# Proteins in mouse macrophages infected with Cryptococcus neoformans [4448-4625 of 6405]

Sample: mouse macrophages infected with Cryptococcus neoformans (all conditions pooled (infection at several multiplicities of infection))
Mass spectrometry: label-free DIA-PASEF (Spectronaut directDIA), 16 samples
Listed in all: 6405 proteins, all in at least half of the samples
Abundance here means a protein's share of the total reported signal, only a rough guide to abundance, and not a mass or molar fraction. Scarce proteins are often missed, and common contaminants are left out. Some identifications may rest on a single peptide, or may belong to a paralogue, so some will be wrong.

Dhcr7 (7-dehydrocholesterol reductase): 12 ppm; Uevld (Ubiquitin-conjugating enzyme E2 variant 3): 12 ppm; Nepro (Nucleolus and neural progenitor protein): 12 ppm; Arhgef10l (Rho guanine nucleotide exchange factor 10-like protein): 12 ppm; Crbn (Protein cereblon): 12 ppm, seen in 15 of 16; Pfkfb1 (6-phosphofructo-2-kinase/fructose-2,6-bisphosphatase 1): 12 ppm; CNK00920 (Uncharacterized protein) from Cryptococcus neoformans: 12 ppm; Ttyh2 (Protein tweety homolog 2): 12 ppm; Smarcal1 (SWI/SNF-related matrix-associated actin-dependent regulator of chromatin subfamily A-like protein 1): 12 ppm; Mto1 (5-taurinomethyluridine-[tRNA] synthase subunit MTO1, mitochondrial): 12 ppm; Stard5 (StAR-related lipid transfer protein 5): 12 ppm; Nfatc1 (Nuclear factor of activated T-cells, cytoplasmic 1): 12 ppm; Lcmt2 (tRNA wybutosine-synthesizing protein 4): 12 ppm; Dph7 (Diphthine methyltransferase): 12 ppm; Slco4a1 (Solute carrier organic anion transporter family member 4A1): 12 ppm; Kctd5 (BTB/POZ domain-containing protein KCTD5): 12 ppm; Yju2 (Splicing factor YJU2): 12 ppm; Gorasp1 (Golgi reassembly-stacking protein 1): 12 ppm; Ikbkg (NF-kappa-B essential modulator): 12 ppm; Plcb1 (1-phosphatidylinositol 4,5-bisphosphate phosphodiesterase beta-1): 12 ppm; Nasp (Nuclear autoantigenic sperm protein): 12 ppm; Fam222b (Protein FAM222B): 12 ppm, seen in 15 of 16.
Adss1 (Adenylosuccinate synthetase isozyme 1): 12 ppm; Focad (Focadhesin): 12 ppm; Snip1 (Smad nuclear-interacting protein 1): 12 ppm; CNG02080 (Succinate--CoA ligase [ADP-forming] subunit alpha, mitochondrial) from Cryptococcus neoformans: 12 ppm; S100a6 (Protein S100-A6): 12 ppm; CNM01430 (Deoxyuridine 5'-triphosphate nucleotidohydrolase) from Cryptococcus neoformans: 12 ppm, seen in 11 of 16; CNA02750 (Cytoplasm protein, putative) from Cryptococcus neoformans: 12 ppm; Mphosph10 (U3 small nucleolar ribonucleoprotein protein MPP10): 12 ppm; Chlsn (Cholesin): 12 ppm; Med21 (Mediator of RNA polymerase II transcription subunit 21): 12 ppm; Smc5 (Structural maintenance of chromosomes protein 5): 12 ppm; CNM01490 (Uncharacterized protein) from Cryptococcus neoformans: 12 ppm, seen in 12 of 16; Taf5l (TAF5-like RNA polymerase II p300/CBP-associated factor-associated factor 65 kDa subunit 5L): 12 ppm; Tlr2 (Toll-like receptor 2): 12 ppm; Med11 (Mediator of RNA polymerase II transcription subunit 11): 12 ppm; Phactr4 (Phosphatase and actin regulator 4): 12 ppm; Hook3 (Protein Hook homolog 3): 12 ppm; Cfap298 (Cilia- and flagella-associated protein 298): 12 ppm; Adam9 (Disintegrin and metalloproteinase domain-containing protein 9): 12 ppm; Agpat1 (1-acyl-sn-glycerol-3-phosphate acyltransferase alpha): 12 ppm; Rangrf (Ran guanine nucleotide release factor): 12 ppm; Ypel5 (Protein yippee-like 5): 12 ppm.
CNM01030 (Tricarboxylate carrier, putative) from Cryptococcus neoformans: 12 ppm, seen in 15 of 16; Atg16l1 (Autophagy-related protein 16-1): 12 ppm; Hs2st1 (Heparan sulfate 2-O-sulfotransferase 1): 12 ppm; Gm2a (Ganglioside GM2 activator): 11 ppm; Arl6 (ADP-ribosylation factor-like protein 6): 11 ppm; Pttg1 (Securin): 11 ppm, seen in 13 of 16; Mug1 (Murinoglobulin-1): 11 ppm; Pole2 (DNA polymerase epsilon subunit 2): 11 ppm; Agfg2 (Arf-GAP domain and FG repeat-containing protein 2): 11 ppm; Tada1 (Transcriptional adapter 1): 11 ppm; Nsl1 (Kinetochore-associated protein NSL1 homolog): 11 ppm; Ino80c (INO80 complex subunit C): 11 ppm; Tsc2 (Tuberin): 11 ppm; Ndufaf1 (Complex I intermediate-associated protein 30, mitochondrial): 11 ppm; Itsn2 (Intersectin-2): 11 ppm; Nsdhl (Sterol-4-alpha-carboxylate 3-dehydrogenase, decarboxylating): 11 ppm; Ino80 (Chromatin-remodeling ATPase INO80): 11 ppm; Ctbs (Di-N-acetylchitobiase): 11 ppm, seen in 15 of 16; Chchd7 (Coiled-coil-helix-coiled-coil-helix domain-containing protein 7): 11 ppm; Abcc1 (Multidrug resistance-associated protein 1): 11 ppm; Pnpla7 (Patatin-like phospholipase domain-containing protein 7): 11 ppm; Mark3 (MAP/microtubule affinity-regulating kinase 3): 11 ppm.
Nol8 (Nucleolar protein 8): 11 ppm; Senp6 (Sentrin-specific protease 6): 11 ppm; Dnajc30 (DnaJ homolog subfamily C member 30, mitochondrial): 11 ppm, seen in 15 of 16; Srbd1 (S1 RNA-binding domain-containing protein 1): 11 ppm; Polr2d (DNA-directed RNA polymerase II subunit RPB4): 11 ppm; Ints8 (Integrator complex subunit 8): 11 ppm; Mgat1 (Alpha-1,3-mannosyl-glycoprotein 2-beta-N-acetylglucosaminyltransferase): 11 ppm; Mib1 (E3 ubiquitin-protein ligase MIB1): 11 ppm; Apobr (Apolipoprotein B receptor): 11 ppm; Ociad1 (OCIA domain-containing protein 1): 11 ppm, seen in 15 of 16; Cdc16 (Cell division cycle protein 16 homolog): 11 ppm; Ttc5 (Tetratricopeptide repeat protein 5): 11 ppm; TSF1 (Elongation factor Ts, mitochondrial) from Cryptococcus neoformans: 11 ppm, seen in 13 of 16; Ube4a (Ubiquitin conjugation factor E4 A): 11 ppm; Prpf39 (Pre-mRNA-processing factor 39): 11 ppm; Gtf2h2 (General transcription factor IIH subunit 2): 11 ppm; Serpinf1 (Pigment epithelium-derived factor): 11 ppm, seen in 13 of 16; Eri1 (3'-5' exoribonuclease 1): 11 ppm; Crk (Adapter molecule crk): 11 ppm; Chmp1a (Charged multivesicular body protein 1a): 11 ppm; Aak1 (AP2-associated protein kinase 1): 11 ppm; Recql (ATP-dependent DNA helicase Q1): 11 ppm.
Chkb (Choline/ethanolamine kinase): 11 ppm; Tbcel (Tubulin-specific chaperone cofactor E-like protein): 11 ppm; Anapc2 (Anaphase-promoting complex subunit 2): 11 ppm; Tmem201 (Transmembrane protein 201): 11 ppm; Rap2b (Ras-related protein Rap-2b): 11 ppm; CNA00650 (CsbD-like domain-containing protein) from Cryptococcus neoformans: 11 ppm, seen in 13 of 16; Svil (Supervillin): 11 ppm; CNF00040 (Mitochondrion protein, putative) from Cryptococcus neoformans: 11 ppm; Zfp36l2 (mRNA decay activator protein ZFP36L2): 11 ppm; Synj2bp (Synaptojanin-2-binding protein): 11 ppm, seen in 15 of 16; Prune1 (Exopolyphosphatase PRUNE1): 11 ppm; Tmx3 (Protein disulfide-isomerase TMX3): 11 ppm; Card11 (Caspase recruitment domain-containing protein 11): 11 ppm; Ifi44l (Interferon-induced protein 44-like): 11 ppm; Rrp36 (Ribosomal RNA processing protein 36 homolog): 11 ppm; Gnpnat1 (Glucosamine 6-phosphate N-acetyltransferase): 11 ppm; Gtpbp10 (GTP-binding protein 10): 11 ppm; Peak1 (Inactive tyrosine-protein kinase PEAK1): 11 ppm; CNF03360 (NADH-ubiquinone oxidoreductase 30.4 kDa subunit, putative) from Cryptococcus neoformans: 11 ppm; Med28 (Mediator of RNA polymerase II transcription subunit 28): 11 ppm; Isca2 (Iron-sulfur cluster assembly 2 homolog, mitochondrial): 11 ppm; Atf3 (Cyclic AMP-dependent transcription factor ATF-3): 11 ppm.
Fxyd5 (FXYD domain-containing ion transport regulator 5): 11 ppm, seen in 15 of 16; Crat (Carnitine O-acetyltransferase): 11 ppm; Kif20b (Kinesin-like protein KIF20B): 11 ppm; Hfe (Hereditary hemochromatosis protein homolog): 11 ppm; Smad1 (Mothers against decapentaplegic homolog 1): 11 ppm; Ncor1 (Nuclear receptor corepressor 1): 11 ppm; CNB01990 (Pentafunctional AROM polypeptide) from Cryptococcus neoformans: 11 ppm, seen in 15 of 16; Q80WR5 (UPF0688 protein C1orf174 homolog): 11 ppm; CNB01730 (2-oxoglutarate dehydrogenase, mitochondrial) from Cryptococcus neoformans: 11 ppm; Aebp2 (Zinc finger protein AEBP2): 11 ppm; CNH00670 (phosphoserine transaminase) from Cryptococcus neoformans: 11 ppm, seen in 15 of 16; Kdm2a (Lysine-specific demethylase 2A): 11 ppm; Q3UE31 (Uncharacterized protein KIAA0930 homolog): 11 ppm; Ndufa6 (NADH dehydrogenase [ubiquinone] 1 alpha subcomplex subunit 6): 11 ppm; Mafk (Transcription factor MafK): 11 ppm; Efr3a (Protein EFR3 homolog A): 11 ppm; Pmf1 (Polyamine-modulated factor 1): 11 ppm; Gas2l3 (GAS2-like protein 3): 11 ppm; Tmod1 (Tropomodulin-1): 11 ppm; SUB2 (ATP-dependent RNA helicase SUB2) from Cryptococcus neoformans: 11 ppm, seen in 15 of 16; CND05490 (serine--tRNA ligase) from Cryptococcus neoformans: 11 ppm, seen in 15 of 16; Knstrn (Small kinetochore-associated protein): 11 ppm.
Tmem160 (Transmembrane protein 160): 11 ppm; Tsen54 (tRNA-splicing endonuclease subunit Sen54): 11 ppm; Hdac8 (Histone deacetylase 8): 11 ppm; CNG01900 (Iron ion homeostasis-related protein, putative) from Cryptococcus neoformans: 11 ppm, seen in 10 of 16; Serhl (Serine hydrolase-like protein): 11 ppm; CNE03320 (Nucleolar protein 56) from Cryptococcus neoformans: 11 ppm, seen in 15 of 16; Yy1 (Transcriptional repressor protein YY1): 11 ppm; CNB05500 (Uncharacterized protein) from Cryptococcus neoformans: 11 ppm; Fanci (Fanconi anemia group I protein homolog): 11 ppm; Znf830 (Zinc finger protein 830): 11 ppm; TIF32 (Eukaryotic translation initiation factor 3 subunit A) from Cryptococcus neoformans: 11 ppm, seen in 15 of 16; Reps1 (RalBP1-associated Eps domain-containing protein 1): 11 ppm; Spag9 (C-Jun-amino-terminal kinase-interacting protein 4): 11 ppm; Hikeshi (Protein Hikeshi): 11 ppm; Pus3 (tRNA pseudouridine(38/39) synthase): 11 ppm; Snapin (SNARE-associated protein Snapin): 11 ppm; Dtd2 (D-aminoacyl-tRNA deacylase 2): 11 ppm; Cit (Citron Rho-interacting kinase): 11 ppm; Pip4p1 (Type 1 phosphatidylinositol 4,5-bisphosphate 4-phosphatase): 11 ppm; Cdca3 (Cell division cycle-associated protein 3): 11 ppm; Igf1 (Insulin-like growth factor 1): 11 ppm; Rragc (Ras-related GTP-binding protein C): 11 ppm.
Brd8 (Bromodomain-containing protein 8): 11 ppm, seen in 15 of 16; Zmym4 (Zinc finger MYM-type protein 4): 11 ppm; Gpatch8 (G patch domain-containing protein 8): 11 ppm; Fhip2a (FHF complex subunit HOOK interacting protein 2A): 11 ppm; Pitpna (Phosphatidylinositol transfer protein alpha isoform): 11 ppm; Cox16 (Cytochrome c oxidase assembly protein COX16 homolog, mitochondrial): 11 ppm; Ppfia2 (Liprin-alpha-2): 11 ppm; Znf668 (Zinc finger protein 668): 11 ppm; Sgpp1 (Sphingosine-1-phosphate phosphatase 1): 11 ppm; Eif2ak2 (Interferon-induced, double-stranded RNA-activated protein kinase): 11 ppm; Nckap5l (Nck-associated protein 5-like): 11 ppm; Wasl (Actin nucleation-promoting factor WASL): 11 ppm, seen in 13 of 16; Wdr4 (tRNA (guanine-N(7)-)-methyltransferase non-catalytic subunit WDR4): 11 ppm; Ccz1 (Vacuolar fusion protein CCZ1 homolog): 11 ppm; Trappc12 (Trafficking protein particle complex subunit 12): 11 ppm, seen in 15 of 16; Ptpn18 (Tyrosine-protein phosphatase non-receptor type 18): 11 ppm; Gdpd5 (Glycerophosphodiester phosphodiesterase domain-containing protein 5): 11 ppm; Tcf3 (Transcription factor E2-alpha): 11 ppm; Rybp (RING1 and YY1-binding protein): 11 ppm; Chmp6 (Charged multivesicular body protein 6): 11 ppm; CNB04720 (Monothiol glutaredoxin-5, mitochondrial) from Cryptococcus neoformans: 11 ppm; CNA01370 (Expressed protein) from Cryptococcus neoformans: 11 ppm, seen in 15 of 16.
Serpinb8 (Serpin B8): 11 ppm; Zfand1 (AN1-type zinc finger protein 1): 11 ppm.